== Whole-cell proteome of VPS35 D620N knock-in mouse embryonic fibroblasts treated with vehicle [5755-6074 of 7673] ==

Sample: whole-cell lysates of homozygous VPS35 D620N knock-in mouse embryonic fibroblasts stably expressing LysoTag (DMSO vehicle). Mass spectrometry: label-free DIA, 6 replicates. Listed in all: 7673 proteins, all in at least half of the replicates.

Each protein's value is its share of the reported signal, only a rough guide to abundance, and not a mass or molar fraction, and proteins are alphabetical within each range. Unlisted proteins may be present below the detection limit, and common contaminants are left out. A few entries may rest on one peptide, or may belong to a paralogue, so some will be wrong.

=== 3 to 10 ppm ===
- Abhd5 – 1-acylglycerol-3-phosphate O-acyltransferase ABHD5 [Q9DBL9]
- Acss2 – Acetyl-coenzyme A synthetase, cytoplasmic [Q9QXG4]
- Adam12 – Disintegrin and metalloproteinase domain-containing protein 12 [Q61824]
- Adnp2 – Activity-dependent neuroprotector homeobox protein 2 [Q8CHC8]
- Agfg2 – Arf-GAP domain and FG repeat-containing protein 2 [Q80WC7]
- Alkbh1 – Nucleic acid dioxygenase ALKBH1 [P0CB42]
- Alkbh7 – Alpha-ketoglutarate-dependent dioxygenase alkB homolog 7, mitochondrial [Q9D6Z0]
- Alkbh8 – tRNA (carboxymethyluridine(34)-5-O)-methyltransferase ALKBH8 [Q80Y20]
- Anapc16 – Anaphase-promoting complex subunit 16 [Q9CPV2]
- Arg1 – Arginase-1 [Q61176]
- Armh3 – Armadillo-like helical domain-containing protein 3 [Q6PD19]
- Arrdc1 – Arrestin domain-containing protein 1 [Q99KN1]
- Atad5 – ATPase family AAA domain-containing protein 5 [Q4QY64]
- Atf6 – Cyclic AMP-dependent transcription factor ATF-6 alpha [F6VAN0]
- Atf6b – Cyclic AMP-dependent transcription factor ATF-6 beta [O35451]
- Atg7 – Ubiquitin-like modifier-activating enzyme ATG7 [Q9D906]
- Atp2b2 – Plasma membrane calcium-transporting ATPase 2 [Q9R0K7]
- Atp5pf – ATP synthase peripheral stalk subunit F6, mitochondrial [P97450]
- Atp6v1f – V-type proton ATPase subunit F [Q9D1K2]
- Atp8b2 – Phospholipid-transporting ATPase ID [P98199]
- B4galt5 – Beta-1,4-galactosyltransferase 5 [Q9JMK0]
- Banp – Protein BANP [Q8VBU8]
- Bap1 – Ubiquitin carboxyl-terminal hydrolase BAP1 [Q99PU7]
- Bcl2 – Apoptosis regulator Bcl-2 [P10417]
- Bcl9l – B-cell CLL/lymphoma 9-like protein [Q67FY2]
- Bloc1s3 – Biogenesis of lysosome-related organelles complex 1 subunit 3 [Q5U5M8]
- Bnip2 – BCL2/adenovirus E1B 19 kDa protein-interacting protein 2 [O54940]
- Borcs5 – BLOC-1-related complex subunit 5 [Q9D920]
- Bri3 – Membrane protein BRI3 [P28662]
- C1galt1 – Glycoprotein-N-acetylgalactosamine 3-beta-galactosyltransferase 1 [Q9JJ06]
- C1qtnf5 – Complement C1q tumor necrosis factor-related protein 5 [Q8K479]
- C3 – Complement C3 [P01027]
- Camk1 – Calcium/calmodulin-dependent protein kinase type 1 [Q91YS8]
- Camsap2 – Calmodulin-regulated spectrin-associated protein 2 [Q8C1B1]
- Carmil1 – F-actin-uncapping protein LRRC16A [Q6EDY6]
- Cby1 – Protein chibby homolog 1 [Q9D1C2]
- Cc2d1b – Coiled-coil and C2 domain-containing protein 1B [Q8BRN9]
- Ccm2 – Cerebral cavernous malformations protein 2 homolog [Q8K2Y9]
- Cdca5 – Sororin [Q9CPY3]
- Cdk5rap1 – Mitochondrial tRNA methylthiotransferase CDK5RAP1 [Q8BTW8]
- Cenpu – Centromere protein U [Q8C4M7]
- Clasrp – CLK4-associating serine/arginine rich protein [Q8CFC7]
- Clk1 – Dual specificity protein kinase CLK1 [P22518]
- Clspn – Claspin [Q80YR7]
- Cop1 – E3 ubiquitin-protein ligase COP1 [Q9R1A8]
- Cpeb4 – Cytoplasmic polyadenylation element-binding protein 4 [Q7TN98]
- Cpped1 – Serine/threonine-protein phosphatase CPPED1 [Q8BFS6]
- Csnk1g2 – Casein kinase I isoform gamma-2 [Q8BVP5]
- Ctrb1 – Chymotrypsinogen B [Q9CR35]
- Ctsh – Pro-cathepsin H [P49935]
- Ctu1 – Cytoplasmic tRNA 2-thiolation protein 1 [Q99J10]
- Cuedc1 – CUE domain-containing protein 1 [Q8R3V6]
- Cwf19l2 – CWF19-like protein 2 [Q8BG79]
- Cxcl12 – Stromal cell-derived factor 1 [P40224]
- Cyp7b1 – Cytochrome P450 7B1 [Q60991]
- Dcbld2 – Discoidin, CUB and LCCL domain-containing protein 2 [Q91ZV3]
- Dcun1d3 – DCN1-like protein 3 [Q8K0V2]
- Ddi1 – Protein DDI1 homolog 1 [Q9DAF3]
- Ddx55 – ATP-dependent RNA helicase DDX55 [Q6ZPL9]
- Desi1 – Desumoylating isopeptidase 1 [Q9CQT7]
- Diablo – Diablo IAP-binding mitochondrial protein [Q9JIQ3]
- Dipk2a – Divergent protein kinase domain 2A [Q3USZ8]
- Dlc1 – Rho GTPase-activating protein 7 [Q9R0Z9]
- Dnajc15 – DnaJ homolog subfamily C member 15 [Q78YY6]
- Dnajc16 – DnaJ homolog subfamily C member 16 [Q80TN4]
- Dnph1 – 5-hydroxymethyl-dUMP N-hydrolase [Q80VJ3]
- Dolk – Dolichol kinase [Q8R2Y3]
- Dync2h1 – Cytoplasmic dynein 2 heavy chain 1 [Q45VK7]
- E2f4 – Transcription factor E2F4 [Q8R0K9]
- Ell – RNA polymerase II elongation factor ELL [O08856]
- Eml1 – Echinoderm microtubule-associated protein-like 1 [Q05BC3]
- Emp1 – Epithelial membrane protein 1 [P47801]
- Entpd6 – Ectonucleoside triphosphate diphosphohydrolase 6 [Q3U0P5]
- Epb41 – Protein 4.1 [P48193]
- Exd2 – Exonuclease 3'-5' domain-containing protein 2 [Q8VEG4]
- F2r – Proteinase-activated receptor 1 [P30558]
- Fam83d – Protein FAM83D [Q9D7I8]
- Fanca – Fanconi anemia group A protein homolog [Q9JL70]
- Fanci – Fanconi anemia group I protein homolog [Q8K368]
- Fdx2 – Ferredoxin-2, mitochondrial [Q9CPW2]
- Fem1b – Protein fem-1 homolog B [Q9Z2G0]
- Frk – Tyrosine-protein kinase FRK [Q922K9]
- Furin – Furin [P23188]
- Gas6 – Growth arrest-specific protein 6 [Q61592]
- Gatc – Glutamyl-tRNA(Gln) amidotransferase subunit C, mitochondrial [Q8CBY0]
- Gba2 – Non-lysosomal glucosylceramidase [Q69ZF3]
- Gdap2 – Ganglioside-induced differentiation-associated protein 2 [Q9DBL2]
- Gga3 – ADP-ribosylation factor-binding protein GGA3 [Q8BMI3]
- Ggps1 – Geranylgeranyl pyrophosphate synthase [Q9WTN0]
- Gid4 – Glucose-induced degradation protein 4 homolog [Q9CPY6]
- Gmnn – Geminin [O88513]
- Golph3l – Golgi phosphoprotein 3-like [Q8R088]
- Gpbp1 – Vasculin [Q6NXH3]
- Gps2 – G protein pathway suppressor 2 [Q921N8]
- Gtf2h3 – General transcription factor IIH subunit 3 [Q8VD76]
- Gxylt2 – Glucoside xylosyltransferase 2 [Q810K9]
- Hbs1l – HBS1-like protein [Q69ZS7]
- Hdac6 – Protein deacetylase HDAC6 [Q9Z2V5]
- Helb – DNA helicase B [Q6NVF4]
- Herpud2 – Homocysteine-responsive endoplasmic reticulum-resident ubiquitin-like domain member 2 protein [Q9JJC9]
- Hycc1 – Hyccin [Q6P9N1]
- Iba57 – Iron-sulfur cluster assembly factor IBA57, mitochondrial [Q8CAK1]
- Ibtk – Inhibitor of Bruton tyrosine kinase [Q6ZPR6]
- Ice2 – Little elongation complex subunit 2 [Q3UZ18]
- Ifit1 – Antiviral innate immune response effector IFIT1 [Q64282]
- Igsf1 – Immunoglobulin superfamily member 1 [Q7TQA1]
- Ikzf5 – Zinc finger protein Pegasus [Q8BU00]
- Il4r – Interleukin-4 receptor subunit alpha [P16382]
- Inpp5f – Phosphatidylinositide phosphatase SAC2 [Q8CDA1]
- Ipo13 – Importin-13 [Q8K0C1]
- Ipo8 – Importin-8 [Q7TMY7]
- Iqgap2 – Ras GTPase-activating-like protein IQGAP2 [Q3UQ44]
- Irf2 – Interferon regulatory factor 2 [P23906]
- Kansl1 – KAT8 regulatory NSL complex subunit 1 [Q80TG1]
- Kat14 – Cysteine-rich protein 2-binding protein [Q8CID0]
- Kat5 – Histone acetyltransferase KAT5 [Q8CHK4]
- Kat6a – Histone acetyltransferase KAT6A [Q8BZ21]
- Kat8 – Histone acetyltransferase KAT8 [Q9D1P2]
- Kctd3 – BTB/POZ domain-containing protein KCTD3 [Q8BFX3]
- Kifbp – KIF-binding protein [Q6ZPU9]
- Klhl22 – Kelch-like protein 22 [Q99JN2]
- Kmt2b – Histone-lysine N-methyltransferase 2B [O08550]
- Knstrn – Small kinetochore-associated protein [Q9D9Z1]
- Krit1 – Krev interaction trapped protein 1 [Q6S5J6]
- Lgalsl – Galectin-related protein [Q8VED9]
- Lmbrd1 – Lysosomal cobalamin transport escort protein LMBD1 [Q8K0B2]
- Lmbrd2 – G-protein coupled receptor-associated protein LMBRD2 [Q8C561]
- Ltbp4 – Latent-transforming growth factor beta-binding protein 4 [Q8K4G1]
- Lztfl1 – Leucine zipper transcription factor-like protein 1 [Q9JHQ5]
- Map3k4 – Mitogen-activated protein kinase kinase kinase 4 [O08648]
- Mapk8 – Mitogen-activated protein kinase 8 [Q91Y86]
- Marchf6 – E3 ubiquitin-protein ligase MARCHF6 [Q6ZQ89]
- Mbip – MAP3K12-binding inhibitory protein 1 [Q99LQ1]
- Megf8 – Multiple epidermal growth factor-like domains protein 8 [P60882]
- Mettl17 – Ribosome assembly protein METTL17, mitochondrial [Q3U2U7]
- Mettl3 – N(6)-adenosine-methyltransferase catalytic subunit METTL3 [Q8C3P7]
- Micu3 – Calcium uptake protein 3, mitochondrial [Q9CTY5]
- Mink1 – Misshapen-like kinase 1 [Q9JM52]
- Mkrn2 – E3 ubiquitin-protein ligase makorin-2 [Q9ERV1]
- Mlh1 – DNA mismatch repair protein Mlh1 [Q9JK91]
- Mndal – Myeloid cell nuclear differentiation antigen-like protein [D0QMC3]
- Mpg – DNA-3-methyladenine glycosylase [Q04841]
- Msra – Mitochondrial peptide methionine sulfoxide reductase [Q9D6Y7]
- Mterf2 – Transcription termination factor 2, mitochondrial [Q8BKY8]
- Mthfd2l – Bifunctional methylenetetrahydrofolate dehydrogenase/cyclohydrolase 2, mitochondrial [D3YZG8]
- Mtmr9 – Myotubularin-related protein 9 [Q9Z2D0]
- Mtrfr – Mitochondrial translation release factor in rescue [Q80VP5]
- Mycbp2 – E3 ubiquitin-protein ligase MYCBP2 [Q7TPH6]
- Myh8 – Myosin-8 [P13542]
- Myo10 – Unconventional myosin-X [F8VQB6]
- Myo9a – Unconventional myosin-IXa [Q8C170]
- Mzt2 – Mitotic-spindle organizing protein 2 [Q9CQ25]
- Napepld – N-acyl-phosphatidylethanolamine-hydrolyzing phospholipase D [Q8BH82]
- Nbea – Neurobeachin [Q9EPN1]
- Ndfip2 – NEDD4 family-interacting protein 2 [Q91ZP6]
- Ndufaf6 – NADH dehydrogenase (ubiquinone) complex I, assembly factor 6 [A2AIL4]
- Nf2 – Merlin [P46662]
- Nfkbib – NF-kappa-B inhibitor beta [Q60778]
- Ngly1 – Peptide-N(4)-(N-acetyl-beta-glucosaminyl)asparagine amidase [Q9JI78]
- Nhlrc2 – NHL repeat-containing protein 2 [Q8BZW8]
- Nhsl3 – NHS-like protein 3 [A2A7S8]
- Ninj1 – Ninjurin-1 [O70131]
- Nipal1 – Magnesium transporter NIPA3 [Q8BMW7]
- Nme4 – Nucleoside diphosphate kinase, mitochondrial [Q9WV84]
- Nopchap1 – NOP protein chaperone 1 [Q9CX66]
- Nsl1 – Kinetochore-associated protein NSL1 homolog [Q8K305]
- Nt5dc1 – 5'-nucleotidase domain-containing protein 1 [Q8C5P5]
- Nt5e – 5'-nucleotidase [Q61503]
- Ntan1 – Protein N-terminal asparagine amidohydrolase [Q64311]
- Nudt4 – Diphosphoinositol polyphosphate phosphohydrolase 2 [Q8R2U6]
- Nudt7 – Peroxisomal coenzyme A diphosphatase NUDT7 [Q99P30]
- Nudt8 – Mitochondrial coenzyme A diphosphatase NUDT8 [Q9CR24]
- Ogfod1 – Prolyl 3-hydroxylase OGFOD1 [Q3U0K8]
- Olfml2b – Olfactomedin-like protein 2B [Q3V1G4]
- Parg – Poly(ADP-ribose) glycohydrolase [O88622]
- Parp4 – Protein mono-ADP-ribosyltransferase PARP4 [E9PYK3]
- Pcgf1 – Polycomb group RING finger protein 1 [Q8R023]
- Pdk1 – [Pyruvate dehydrogenase (acetyl-transferring)] kinase isozyme 1, mitochondrial [Q8BFP9]
- Pdzd11 – PDZ domain-containing protein 11 [Q9CZG9]
- Peds1 – Plasmanylethanolamine desaturase 1 [Q99LQ7]
- Pex2 – Peroxisome biogenesis factor 2 [P55098]
- Pgap2 – Acyltransferase PGAP2 [Q3TQR0]
- Pggt1b – Geranylgeranyl transferase type-1 subunit beta [Q8BUY9]
- Pgk2 – Phosphoglycerate kinase 2 [P09041]
- Pias1 – E3 SUMO-protein ligase PIAS1 [O88907]
- Pigb – GPI alpha-1,2-mannosyltransferase 3 [Q9JJQ0]
- Pigo – GPI ethanolamine phosphate transferase 3, catalytic subunit [Q9JJI6]
- Pigw – Glucosaminyl-phosphatidylinositol-acyltransferase PIGW [Q8C398]
- Pikfyve – 1-phosphatidylinositol 3-phosphate 5-kinase [Q9Z1T6]
- Pkmyt1 – Membrane-associated tyrosine- and threonine-specific cdc2-inhibitory kinase [Q9ESG9]
- Plekhh3 – Pleckstrin homology domain-containing family H member 3 [Q8VCE9]
- Plekhm1 – Pleckstrin homology domain-containing family M member 1 [Q7TSI1]
- Plpp6 – Polyisoprenoid diphosphate/phosphate phosphohydrolase PLPP6 [Q9D4F2]
- Plxna3 – Plexin-A3 [P70208]
- Pmf1 – Polyamine-modulated factor 1 [Q9CPV5]
- Pnpla7 – Patatin-like phospholipase domain-containing protein 7 [A2AJ88]
- Polr2m – DNA-directed RNA polymerase II subunit GRINL1A [Q6P6I6]
- Pot1 – Protection of telomeres protein 1 [Q91WC1]
- Ppp2r5b – Serine/threonine-protein phosphatase 2A 56 kDa regulatory subunit beta isoform [Q6PD28]
- Ppp6r2 – Serine/threonine-protein phosphatase 6 regulatory subunit 2 [Q8R3Q2]
- Prdm10 – PR domain zinc finger protein 10 [Q3UTQ7]
- Prxl2c – Peroxiredoxin-like 2C [Q9D1A0]
- Q80WR5 – UPF0688 protein C1orf174 homolog
- Q8K039 – Uncharacterized protein KIAA1143 homolog
- Q9CWU4 – UPF0690 protein C1orf52 homolog
- Rabepk – Rab9 effector protein with kelch motifs [Q8VCH5]
- Rad23a – UV excision repair protein RAD23 homolog A [P54726]
- Raet1e – Retinoic acid early-inducible protein 1-epsilon [Q9CZQ6]
- Rassf8 – Ras association domain-containing protein 8 [Q8CJ96]
- Rbl1 – Retinoblastoma-like protein 1 [Q64701]
- Rbm38 – RNA-binding protein 38 [Q62176]
- Rbsn – Rabenosyn-5 [Q80Y56]
- Recql4 – ATP-dependent DNA helicase Q4 [Q75NR7]
- Rhoj – Rho-related GTP-binding protein RhoJ [Q9ER71]
- Rhoq – Rho-related GTP-binding protein RhoQ [Q8R527]
- Ripk3 – Receptor-interacting serine/threonine-protein kinase 3 [Q9QZL0]
- Rnf169 – E3 ubiquitin-protein ligase RNF169 [E9Q7F2]
- Rnf170 – E3 ubiquitin-protein ligase RNF170 [Q8CBG9]
- Rnf181 – E3 ubiquitin-protein ligase RNF181 [Q9CY62]
- Rnft1 – E3 ubiquitin-protein ligase RNFT1 [Q9DCN7]
- Rnpc3 – RNA-binding region-containing protein 3 [Q3UZ01]
- Rpap1 – RNA polymerase II-associated protein 1 [Q80TE0]
- Samd9l – Sterile alpha motif domain-containing protein 9-like [Q69Z37]
- Sap30 – Histone deacetylase complex subunit SAP30 [O88574]
- Sav1 – Protein salvador homolog 1 [Q8VEB2]
- Scd1 – Acyl-CoA desaturase 1 [P13516]
- Sdhaf1 – Succinate dehydrogenase assembly factor 1, mitochondrial [Q3U276]
- Selenoo – Protein adenylyltransferase SelO, mitochondrial [Q9DBC0]
- Sema3d – Semaphorin-3D [Q8BH34]
- Sema7a – Semaphorin-7A [Q9QUR8]
- Setdb1 – Histone-lysine N-methyltransferase SETDB1 [O88974]
- Sft2d3 – Vesicle transport protein SFT2C [Q9CSV6]
- Sgo2a – Shugoshin 2A [Q7TSY8]
- Sh3d19 – SH3 domain-containing protein 19 [Q91X43]
- Shb – SH2 domain-containing adapter protein B [Q6PD21]
- Siva1 – Apoptosis regulatory protein Siva [O54926]
- Slc25a46 – Mitochondrial outer membrane protein SLC25A46 [Q9CQS4]
- Slc29a3 – Equilibrative nucleoside transporter 3 [Q99P65]
- Slc35a3 – UDP-N-acetylglucosamine transporter [Q8R1T4]
- Slc35b4 – Nucleotide sugar transporter SLC35B4 [Q8CIA5]
- Slc38a7 – Sodium-coupled neutral amino acid transporter 7 [Q8BWH0]
- Slc38a9 – Neutral amino acid transporter 9 [Q8BGD6]
- Slc39a14 – Metal cation symporter ZIP14 [Q75N73]
- Slc7a2 – Cationic amino acid transporter 2 [P18581]
- Slc8a2 – Sodium/calcium exchanger 2 [Q8K596]
- Smap2 – Stromal membrane-associated protein 2 [Q7TN29]
- Smim8 – Small integral membrane protein 8 [Q9CQQ0]
- Snx11 – Sorting nexin-11 [Q91WL6]
- Sos1 – Son of sevenless homolog 1 [Q62245]
- Sp2 – Transcription factor Sp2 [Q9D2H6]
- Spats2l – SPATS2-like protein [Q91WJ7]
- Spop – Speckle-type POZ protein [Q6ZWS8]
- Sppl2b – Signal peptide peptidase-like 2B [Q3TD49]
- Sptb – Spectrin beta chain, erythrocytic [P15508]
- Ss18 – Protein SSXT [Q62280]
- Stambpl1 – AMSH-like protease [Q76N33]
- Stbd1 – Starch-binding domain-containing protein 1 [Q8C7E7]
- Styk1 – Tyrosine-protein kinase STYK1 [Q6J9G1]
- Syap1 – Synapse-associated protein 1 [Q9D5V6]
- Synrg – Synergin gamma [Q5SV85]
- Sys1 – Protein SYS1 homolog [Q78S06]
- Tab1 – TGF-beta-activated kinase 1 and MAP3K7-binding protein 1 [Q8CF89]
- Tab2 – TGF-beta-activated kinase 1 and MAP3K7-binding protein 2 [Q99K90]
- Tada2a – Transcriptional adapter 2-alpha [Q8CHV6]
- Taf10 – Transcription initiation factor TFIID subunit 10 [Q8K0H5]
- Tbc1d20 – TBC1 domain family member 20 [Q9D9I4]
- Tbc1d31 – TBC1 domain family member 31 [Q6NXY1]
- Tbck – TBC domain-containing protein kinase-like protein [Q8BM85]
- Tbpl1 – TATA box-binding protein-like 1 [P62340]
- Tdg – G/T mismatch-specific thymine DNA glycosylase [P56581]
- Terf2ip – Telomeric repeat-binding factor 2-interacting protein 1 [Q91VL8]
- Tgfbr2 – TGF-beta receptor type-2 [Q62312]
- Thap12 – 52 kDa repressor of the inhibitor of the protein kinase [Q9CUX1]
- Tigar – Fructose-2,6-bisphosphatase TIGAR [Q8BZA9]
- Tmcc3 – Transmembrane and coiled-coil domain protein 3 [Q8R310]
- Tmem129 – E3 ubiquitin-protein ligase TM129 [Q8K304]
- Tmem167b – Protein kish-B [Q80X45]
- Tmem254 – Transmembrane protein 254 [P0DN89]
- Tnrc18 – Trinucleotide repeat-containing gene 18 protein [Q80WC3]
- Tpgs1 – Tubulin polyglutamylase complex subunit 1 [Q99MS8]
- Tprkb – EKC/KEOPS complex subunit Tprkb [Q8QZZ7]
- Traf5 – TNF receptor-associated factor 5 [P70191]
- Trappc9 – Trafficking protein particle complex subunit 9 [Q3U0M1]
- Trpm4 – Transient receptor potential cation channel subfamily M member 4 [Q7TN37]
- Tspan14 – Tetraspanin-14 [Q8QZY6]
- Tsr3 – 18S rRNA aminocarboxypropyltransferase [Q5HZH2]
- Ttc17 – Tetratricopeptide repeat protein 17 [E9PVB5]
- Tti2 – TELO2-interacting protein 2 [Q8BGV4]
- Tut7 – Terminal uridylyltransferase 7 [Q5BLK4]
- Txndc11 – Thioredoxin domain-containing protein 11 [Q8K2W3]
- Tysnd1 – Peroxisomal leader peptide-processing protease [Q9DBA6]
- Ubl7 – Ubiquitin-like protein 7 [Q91W67]
- Ubtd1 – Ubiquitin domain-containing protein 1 [Q91WB7]
- Usp12 – Ubiquitin carboxyl-terminal hydrolase 12 [Q9D9M2]
- Usp22 – Ubiquitin carboxyl-terminal hydrolase 22 [Q5DU02]
- Usp33 – Ubiquitin carboxyl-terminal hydrolase 33 [Q8R5K2]
- Usp40 – Ubiquitin carboxyl-terminal hydrolase 40 [Q8BWR4]
- Uxt – Protein UXT [Q9WTZ0]
- Vgll3 – Transcription cofactor vestigial-like protein 3 [P85442]
- Wdr59 – GATOR2 complex protein WDR59 [Q8C0M0]
- Wipi1 – WD repeat domain phosphoinositide-interacting protein 1 [Q8R3E3]
- Wnt5a – Protein Wnt-5a [P22725]
- Wwp1 – NEDD4-like E3 ubiquitin-protein ligase WWP1 [Q8BZZ3]
- Wwtr1 – WW domain-containing transcription regulator protein 1 [Q9EPK5]
- Ybey – Endoribonuclease YbeY [Q8CAV0]
- Zbtb1 – Zinc finger and BTB domain-containing protein 1 [Q91VL9]
- Zbtb11 – Zinc finger and BTB domain-containing protein 11 [G5E8B9]
- Zcrb1 – Zinc finger CCHC-type and RNA-binding motif-containing protein 1 [Q9CZ96]
- Zfp292 – Zinc finger protein 292 [Q9Z2U2]
- Zfp809 – Zinc finger protein 809 [G3X9G7]
- Zfp91 – E3 ubiquitin-protein ligase ZFP91 [Q62511]
- Zmiz1 – Zinc finger MIZ domain-containing protein 1 [Q6P1E1]
- Znf24 – Zinc finger protein 24 [Q91VN1]
- Znf280d – Zinc finger protein 280D [Q68FE8]
- Znf346 – Zinc finger protein 346 [Q9R0B7]
- Znf428 – Zinc finger protein 428 [Q8C1M2]
- Znf521 – Zinc finger protein 521 [Q6KAS7]
- Zng1 – Zinc-regulated GTPase metalloprotein activator 1 [Q8VEH6]
- Znhit3 – Zinc finger HIT domain-containing protein 3 [Q9CQK1]
- Zzz3 – ZZ-type zinc finger-containing protein 3 [Q6KAQ7]